## Metabolites of whole young female Drosophila sechellia flies

Virgin female Drosophila sechellia were reared on banana medium, aged to 5 days and frozen whole. Polar metabolites were extracted in water and methanol and measured by targeted HILIC LC-MS/MS in multiple-reaction-monitoring mode. D. sechellia is an island species closely related to D. melanogaster and D. simulans.

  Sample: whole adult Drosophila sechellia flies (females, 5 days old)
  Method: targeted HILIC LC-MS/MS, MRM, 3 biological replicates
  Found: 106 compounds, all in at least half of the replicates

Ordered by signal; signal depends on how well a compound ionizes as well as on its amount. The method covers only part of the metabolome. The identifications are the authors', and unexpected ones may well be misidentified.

Proline; Histidine; Arginine; CAR 2:0; Glutamine; AMP; Lysine; Hexose phosphate; Choline; Glutamic acid; Uric acid; Sucrose; Adenosine; Histamine; Xanthurenic acid; Taurine; Glucose; Carnitine; 1-Methyladenosine; Pipecolic acid; Alanine; Leucine; Inosine; Succinic acid; Phenylalanine; Serine.
Isoleucine; Glycerol 3-phosphate; Tyrosine; Guanosine; Acetylcholine; Threonine; Adenine; Tryptophan; 5-Aminovaleric acid; 4-Pyridoxic acid; IMP; 3-Hydroxykynurenine; Putrescine; Ornithine; Pantothenic acid; Kynurenine; Allantoin; Methionine; Xanthine; Lactic acid; Valine; Asparagine; 2-Hydroxyglutaric acid; 2-Oxoglutaric acid; Ribose 5-phosphate; 4-Hydroxybutyric acid.
Aspartic acid; Glutathione; Glutathione disulfide; Dimethylglycine; Trimethylamine; Cytidine; Glycine; Glyceraldehyde 3-phosphate; 1-Methylhistidine or 3-Methylhistidine; Hypoxanthine; Homocysteine; Azelaic acid; Xanthosine; Agmatine; Biotin; Uridine; Benzoic acid; Glyceric acid; 3-Aminoisobutyric acid; Anthranilic acid; Isovaleric acid; Acetoacetic acid; Citrulline; CMP; Sorbitol; Inositol.
Pyruvic acid; Tryptamine; Glucuronic acid; Sarcosine; Homovanillic acid; Nicotinamide; Cadaverine; Adipic acid; Cystine; ADP; Nicotinic acid; GMP; Citraconic acid; Glyceraldehyde; 2-Hydroxyisovaleric acid; Glutaric acid; Fumaric acid; Deoxycarnitine; Uracil; Leucic acid; Myristic acid; Oxaloacetic acid; Linolenic acid; Cystathionine; Cysteinylglycine: seen in 2 of 3; GABA.
Heptadecanoic acid; 3-Methyl-2-oxovaleric acid.

Free amino acids dominate the top of the list, led by proline, which insects use heavily as a flight-muscle fuel, along with histidine, arginine and glutamine. Acetylcarnitine and carnitine point to active fatty-acid shuttling into mitochondria. Whole flies include gut contents, so sugars such as sucrose and glucose may partly come from the banana food.